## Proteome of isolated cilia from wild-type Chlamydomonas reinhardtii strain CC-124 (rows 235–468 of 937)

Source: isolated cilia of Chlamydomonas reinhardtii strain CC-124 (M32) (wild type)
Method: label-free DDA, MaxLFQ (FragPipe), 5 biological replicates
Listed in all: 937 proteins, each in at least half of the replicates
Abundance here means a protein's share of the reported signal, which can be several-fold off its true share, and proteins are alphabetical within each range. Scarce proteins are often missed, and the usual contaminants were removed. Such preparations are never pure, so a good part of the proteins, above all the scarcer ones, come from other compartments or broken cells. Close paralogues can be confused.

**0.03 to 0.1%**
Gene name	Description
ABCA2	ABC lipid exporter 2
ABCA3	__uncharacterized protein__ aka Cre14.g618400_4532.1
CAH6	Carbonic Anhydrase 6 aka Cre12.g485050_4532.1
CAX6	Ca2+/Na+ exchanger
CFAP46	Cilia- and flagella-associated protein 46
CHLRE_01g004157v5	TmcB/TmcC TPR repeats domain-containing protein
CHLRE_01g021500v5	Choline transporter-like protein
CHLRE_01g040400v5	Uncharacterized protein
CHLRE_02g089500v5	Hydroxyproline-rich glycoprotein
CHLRE_02g094350v5	Importin Alpha 1b aka Cre02.g094350.t1.1
CHLRE_02g118850v5	Uncharacterized protein
CHLRE_03g152250v5	Uncharacterized protein
CHLRE_03g168150v5	Protein kinase domain-containing protein
CHLRE_06g263250v5	Uncharacterized protein
CHLRE_07g326650v5	Uncharacterized protein
CHLRE_07g354650v5	Cyclic nucleotide-binding domain-containing protein
CHLRE_08g358561v5	Uncharacterized protein
CHLRE_09g388467v5	Similar to GDP dissociation inhibitor GDI1 aka Cre09.g388467_4532.1
CHLRE_09g401900v5	VWFA domain-containing protein
CHLRE_09g406600v5	Uncharacterized protein
CHLRE_10g433600v5	methylenetetrahydrofolate reductase (NADH)
CHLRE_10g447050v5	Uncharacterized protein
CHLRE_10g463370v5	Uncharacterized protein
CHLRE_11g467576v5	SAP domain-containing protein
CHLRE_12g509200v5	weakly Similar to Beta-Glucan Synthesis-Associated
CHLRE_12g538050v5	Uncharacterized protein
CHLRE_12g554750v5	Ubiquitin-like Protein aka Cre12.g554750_4532.1
CHLRE_12g555378v5	Uncharacterized protein
CHLRE_13g571700v5	Calcium-dependent protein kinase
CHLRE_14g618300v5	Uncharacterized protein
Cre08.g800895_4532.1	__uncharacterized protein__
Cre13.g801543_4532.1	__uncharacterized protein__
D1BLIC	Cytoplasmic dynein 2 light intermediate chain 1
DHC16	Cytoplasmic Dynein 1b Heavy Chain
DHC5	Axonemal Dynein Heavy Chain 5 aka Cre02.g107050_4532.1
DII2	p38 protein Associated with Inner Arm Dynein d aka Cre03.g186300.t1.2
DII3	Subunit of axonemal inner dynein d with TPR domains aka Cre08.g374650.t1.1
DII6	Flagellar Inner Arm Dynein I1/f intermediate chain aka Cre14.g631200.t1.2
DII7	Flagellar Associated Protein 120 aka Cre02.g116400.t1.1
DLE1	Dynein 18 kDa light chain, flagellar outer arm
DLE3	Outer Arm Dynein Docking Complex 3 aka Cre14.g617550_4532.1
DLT4	Dynein Light Chain aka Cre09.g394213_4532.1
DOI1	outer arm dynein interacting protein aka Cre12.g552900_4532.1
DRC1	Nexin-dynein regulatory complex 1
DRC10	Dynein regulatory complex protein 10
DRC6	Dynein regulatory complex subunit 6
DRC8	Dynein regulatory complex protein 8
EF3	Elongation Factor 3 and ABC transporter aka Cre04.g222700_4532.1
FAP100	Cilia- and flagella-associated protein 100
FAP101	Flagellar Associated Protein 101 of central pair projection C1a aka Cre02.g112100_4532.1
FAP105	Flagellar Associated Protein 105 aka Cre12.g511750.t1.2
FAP108	Flagellar Associated Protein 108 aka Cre06.g297200.t1.2
FAP110	Flagellar Associated Protein 110 aka Cre16.g680342.t1.1
FAP111	Flagellar Associated Protein 111 aka Cre03.g174250_4532.1
FAP119	Flagellar central-pair associated Protein 119
FAP123	Flagellar Associated Protein 123 aka Cre03.g171800.t1.2
FAP13	WD-repeat Flagellar Associated Protein 13 aka Cre17.g723450.t1.1
FAP131	Flagellar Associated Protein 131
FAP135	Calpain-Like Flagellar Associated Protein 135 aka Cre10.g448850_4532.1
FAP136	Flagellar Associated Protein 136 aka Cre02.g092800_4532.1
FAP147	Flagellar Associated Protein 147 aka Cre04.g224250.t1.1
FAP149	Flagellar Associated Protein 149 aka Cre12.g496100_4532.1
FAP157	Flagellar Associated Protein 157 aka Cre08.g358528_4532.1
FAP173	Flagellar Associated Protein 173
FAP176	Flagellar Associated Protein 176
FAP178	Flagellar Associated Protein 178 aka Cre10.g418150.t1.2
FAP179	Flagellar Associated Protein 179 aka Cre17.g742300_4532.1
FAP183	EF-hand domain Flagellar Associated Protein 183 aka Cre16.g652400.t1.2
FAP190	Flagellar Associated Protein 190 aka Cre01.g004550_4532.1
FAP194	Flagellar Associated Protein 194 aka Cre12.g522150_4532.1
FAP196	Flagellar Associated Protein 196
FAP204	Flagellar Associated Protein 204 aka Cre02.g104900.t1.2
FAP207	Flagellar Associated Protein 207 aka Cre07.g328350_4532.1
FAP217	Coiled-Coil Flagellar Associated Protein 217 aka Cre07.g350350.t1.2
FAP219	Flagellar Associated Protein 219
FAP223	Flagellar Associated Protein 223 aka Cre17.g705000_4532.1
FAP225	Flagellar Associated Protein 225 aka Cre01.g051050_4532.1
FAP241	Flagellar Associated Protein 241 aka Cre02.g073500.t1.1
FAP245	Flagellar Associated Protein 245
FAP246	Flagellar Associated Protein 246 aka Cre14.g618750.t1.1
FAP249	Flagellar Associated Protein 249
FAP257	Flagellar Associated Protein 257 aka Cre17.g724400_4532.1
FAP258	Flagellar Associated Protein 258 aka Cre07.g325751.t1.1
FAP26	Ankyrin Repeat Flagellar Associated Protein 26
FAP262	Flagellar Associated Protein 262 protein kinase aka Cre03.g164250.t1.1
FAP263	Flagellar Associated Protein 263 aka Cre17.g717150_4532.1
FAP266	Flagellar Associated Protein 266 aka Cre16.g690450_4532.1
FAP268	Flagellar Associated Protein 268
FAP27	Flagellar Associated Protein 27
FAP275	Flagellar Associated Protein 275 aka Cre05.g239200.t1.2
FAP278	Flagellar Associated Protein 278
FAP281	Flagellar Associated Coiled-Coil Protein 281 aka Cre18.g749797_4532.1
FAP282	Coiled-Coil Flagellar Associated Protein 282 aka Cre14.g617250.t1.2
FAP287	Ubiquitin-like Flagellar Associated Protein
FAP288	EF Hand Containing Flagellar Associated Protein 288 aka Cre12.g505250_4532.1
FAP289	Flagellar Associated Protein 289 aka Cre01.g009800.t1.2
FAP29	von Willebrand Factor Type A Domain Flagellar Associated Protein 29 aka Cre08.g364300.t1.2
FAP297	Flagellar central pair-associated protein 297 aka Cre01.g029350.t1.2
FAP299	Flagellar Associated Protein 299 aka Cre11.g482200.t1.2
FAP301	Flagellar Associated Protein 301 aka Cre02.g091900_4532.1
FAP305	Motility 17 aka Cre11.g482300.t1.2
FAP307	Flagellar Associated Protein 307 aka Cre12.g509100.t1.2
FAP309	EF-Hand Containing Flagellar Associated Protein 309 aka Cre17.g718750_4532.1
FAP312	Flagellar Associated Protein 312
FAP324	Flagellar Associated Protein 324
FAP343	Flagellar Associated Protein 343 aka Cre06.g278234_4532.1
FAP347	Flagellar Associated Protein 347 aka Cre03.g153700_4532.1
FAP351	Flagellar Associated Protein 351 aka Cre09.g415650.t2.1
FAP365	Flagellar Associated Protein 365
FAP368	Flagellar Associated Protein 368
FAP372	Flagellar Associated EF Hand Protein 372 aka Cre17.g723200_4532.1
FAP374	Flagellar Associated Protein 374
FAP383	Flagellar Associated Protein 383
FAP388	Flagellar Associated Protein 388 aka Cre14.g612250.t1.2
FAP399	Flagellar Associated Protein 399 with Low in Lung Cancer domain aka Cre16.g669900.t1.2
FAP402	Flagellar Associated Protein Kinase 402
FAP413	Uncharacterized protein
FAP47	Flagellar Associated Protein 47 aka Cre17.g704300_4532.1
FAP5	Flagellar Associated Protein 5 aka Cre16.g687966_4532.1
FAP54	Flagellar central pair-associated protein 54 aka Cre12.g518550_4532.1
FAP63	Flagellar Associated Protein 63 aka Cre16.g654150_4532.2
FAP65	Flagellar Associated Protein 65 aka Cre07.g354551.t1.2
FAP69	Flagellar Associated Protein 69
FAP72	Flagellar Associated Membrane Protein 72/408
FAP75	Flagellar Associated Protein 75
FAP78	Flagellar Associated Protein 78 aka Cre12.g536600_4532.1
FAP8	Flagellar Associated Protein 8 aka Cre11.g477300_4532.1
FAP81	Flagellar Associated Protein 81 aka Cre06.g296850.t1.2
FAP89	Flagellar Associated Protein 89 aka Cre01.g039500_4532.1
FAP92	Flagellar Associated Protein 92 aka Cre13.g562250.t1.1
FAS1	Fasciclin-like protein aka Cre12.g492700_4532.1
FLA10	Kinesin-like protein FLA10
FLA8	Kinesin II Motor Protein
FMG1A	Flagella Membrane Glycoprotein 1A aka Cre18.g750047_4532.1
GAS31	Pherophorin family protein
GBP1	G-strand telomere DNA binding protein aka Cre01.g032300.t1.2
GFY3	Putative acetate transporter aka Cre17.g700750.t1.2
GSTS2	Glutathione S-transferase aka Cre16.g682725_4532.1
IC138	Axonemal inner dynein arm I1 intermediate chain IC138 aka Cre12.g520950_4532.2
IFT121	Intraflagellar Transport Protein 121 aka Cre11.g475000_4532.1
IFT139	Intraflagellar transport protein 139 aka Cre06.g268800_4532.1
IFT144	Intraflagellar transport protein 144 aka Cre13.g572700.t1.2
IFT20	Intraflagellar transport protein 20 aka Cre02.g089950_4532.1
IFT27	Intraflagellar transport protein 27
IFT46	Intraflagellar transport protein 46
IFT54	Intraflagellar Transport Protein 54
IFT56	Intraflagellar Transport Protein 56 aka Cre11.g467616_4532.1
IFT57	Intraflagellar transport protein 57
IFT70	Intraflagellar Transport Protein 70 aka Cre07.g342200.t1.2
LF5	Flagellar Associated Protein 247
MBO2	Move Backwards Only 2 aka Cre09.g416550_4532.1
METM	S-adenosylmethionine synthase
MMP1	Matrix metalloproteinase gamete lytic enzyme (G-lysin)
MOT7	motile cilia related aka Cre01.g038750.t1.2
PDE6	-3 5-cyclic-nucleotide phosphodiesterase aka Cre02.g143350.t1.1
PHC3	Pherophorin-chlamydomonas homolog 3 aka Cre06.g278162.t1.1
PIN4	Peptidyl-prolyl cis-trans isomerase parvulin-type aka Cre16.g671900_4532.1
PRX3	Peroxiredoxin type II
RAN1	Ran-like small GTPase aka Cre03.g191050_4532.1
RSP11	Radial Spoke Protein 11 aka Cre10.g465250.t1.2
RSP17	Radial Spoke Protein 17 aka Cre07.g340400_4532.1
SHMT2	Serine hydroxymethyltransferase aka Cre06.g293950.t1.2
SODA	Superoxide dismutase [Mn], mitochondrial
UBA1	Flagellar Associated Protein 124 aka Cre09.g386400_4532.1
YPTC1	GTP-binding protein YPTC1

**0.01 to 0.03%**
Symbol	Description
AGG3	Aggregation 3 aka Cre10.g456100_4532.2
CDC48	Cell Division Cycle protein 48 aka Cre06.g269950_4532.1
CFAP74	Cilia- and flagella-associated protein 74
CFAP99	Cilia- and flagella-associated protein 99
CHLRE_01g025600v5	Uncharacterized protein
CHLRE_01g061442v5	Elongin-C
CHLRE_02g087000v5	MYND-type domain-containing protein
CHLRE_02g095150v5	Pherophorin domain-containing protein
CHLRE_02g097227v5	Found in Chlamydomonas and Volvox but not strongly conserved elsewhere
CHLRE_06g298500v5	Uncharacterized protein
CHLRE_09g390541v5	Serine aminopeptidase S33 domain-containing protein
CHLRE_09g394450v5	Ran-binding protein 1 aka Cre09.g394450_4532.1
CHLRE_10g437000v5	Conserved Protein with YHYH Domain aka Cre10.g437000.t1.2
CHLRE_10g443750v5	Uncharacterized protein
CHLRE_10g457700v5	calcium/calmodulin-dependent protein kinase type 1D-like aka Cre10.g457700_4532.1
CHLRE_12g508100v5	Uncharacterized protein
CHLRE_12g511300v5	Uncharacterized protein
CHLRE_12g541550v5	Ysc84 actin-binding domain-containing protein
CHLRE_13g566000v5	Putative monofunctional formate-tetrahydrofolate ligase aka Cre13.g566000.t1.2
CHLRE_14g609202v5	Conserved Protein With Tyrosinase Domain
CHLRE_14g616700v5	Uncharacterized protein
CHLRE_16g674600v5	Uncharacterized protein
CHLRE_16g682850v5	Uncharacterized protein
CHLRE_17g706600v5	Uncharacterized protein
CNK4	NimA-related protein kinase aka Cre05.g232750.t1.2
CPC2	Uncharacterized protein
Cre17.g802036_4532.1	__uncharacterized protein__
DHC11	Axonemal Dynein Heavy Chain 11 aka Cre12.g555950.t1.2
DIC5	WD-Repeat Intermediate Chain of Dynein 1b aka Cre02.g110950.t1.1
DRC5	Nexin-dynein regulatory complex 5 aka Cre01.g045350.t1.2
EIF5A	Eukaryotic initiation factor eIF-5A aka Cre02.g097400.t1.2
FAP130	Flagellar Associated Protein 130 aka Cre17.g732150.t1.2
FAP145	Flagellar Associated Protein 145
FAP159	Flagellar Associated Protein 159 aka Cre01.g022750_4532.1
FAP16	necessary for axonemal severing aka Cre06.g303400.t1.1
FAP171	Flagellar Associated Protein 171 aka Cre14.g624900.t1.2
FAP187	Flagellar Associated Protein 187 aka Cre01.g032150_4532.1
FAP213	Coiled-Coil Flagellar Associated Protein 213
FAP221	Flagellar Associated Protein 221
FAP226	Flagellar Associated Protein 226
FAP228	Flagellar Associated Protein 228 aka Cre13.g574900_4532.18
FAP240	Flagellar Associated Protein 240
FAP244	Flagellar Associated Protein 244
FAP248	Flagellar Associated Protein 248 aka Cre16.g665850_4532.1
FAP261	Flagellar Associated Protein 261 aka Cre12.g518050.t1.2
FAP265	Flagellar Associated Protein 265
FAP28	Flagellar Associated Protein 28 aka Cre09.g400923_4532.1
FAP286	Flagellar Associated Protein 286 aka Cre12.g509800.t1.2
FAP336	P25 Alpha Domain Containing Flagellar Associated Protein 336 aka Cre17.g740700_4532.1
FAP338	Flagellar Associated Protein 338 aka Cre17.g719600.t1.2
FAP342	Flagellar Associated Protein 342 aka Cre12.g513650.t1.2
FAP348	Flagellar Associated Protein 348 aka Cre16.g693204.t1.1
FAP364	Flagellar Associated Protein 364 aka Cre12.g543500_4532.1
FAP371	Flagellar Associated Protein 371 aka Cre03.g169750.t1.2
FAP384	Flagellar Associated Protein 384
FAP397	Flagellar Associated Protein 397 with UDP-galactose 4-epimerase domain aka Cre17.g723950.t1.1
FAP412	Flagellar Associated Protein 412
FAP76	Flagellar Associated Protein 76 aka Cre09.g387689.t1.1
FBB10	Flagellar and Basal Body 10 aka Cre07.g317850.t1.2
FEA1	Fe-assimilation protein aka Cre12.g546550_4532.1
GRX2	Glutaredoxin CPYC type
KAP1	Kinesin II Associated Protein 1 aka Cre10.g449250.t1.2
MAPK6	Mitogen-Activated Protein Kinase 6 aka Cre12.g508900.t1.2
PDE19	-3 5-cyclic-nucleotide phosphodiesterase
PHC5	Pherophorin-chlamydomonas homolog 5
PMM	Phophomannomutase
TEF26	WW domain-containing protein
UBC2	E2 Ubiquitin conjugating enzyme aka Cre05.g247600.t1.2
UBC7	Putative Ubiquitin-protein ligase aka Cre12.g548100.t1.1